Gallus gallus Uncharacterized protein (SUGP1) [A0A1D5P6Z4]

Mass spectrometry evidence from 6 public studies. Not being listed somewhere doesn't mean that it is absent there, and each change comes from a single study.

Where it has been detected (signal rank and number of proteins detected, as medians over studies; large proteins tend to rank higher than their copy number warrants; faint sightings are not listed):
- bursa of Fabricius (Gallus gallus with Reticuloendotheliosis virus)	rank 1900 of 5600 (1 study)
- DT40 cells	rank 2000 of 6100 (1 study)
- midbrain	rank 3700 of 5800 (1 study)
- chondrogenic micromass culture	rank 3900 of 5900 (1 study)

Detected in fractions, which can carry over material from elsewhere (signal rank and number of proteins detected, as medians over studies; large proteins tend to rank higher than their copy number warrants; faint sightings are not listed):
- DT40 cells, chromatin	rank 1500 of 5700 (1 study)

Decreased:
- day 15 vs day 1 of chondrogenic culture [chondrogenic micromass cultures from chicken embryonic limb bud chondroprogenitor cells]: 3.4× (n=3)
- day 6 vs day 1 of chondrogenic culture [chondrogenic micromass cultures from chicken embryonic limb bud chondroprogenitor cells]: 3.4× (n=3)

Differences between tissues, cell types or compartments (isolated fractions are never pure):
- migrasomes (collagen) vs cell body [Gallus gallus embryo cells]: 1.6× lower (n=3)
- migrasomes (trypsin) vs cell body [Gallus gallus embryo cells]: 1.5× lower (n=2)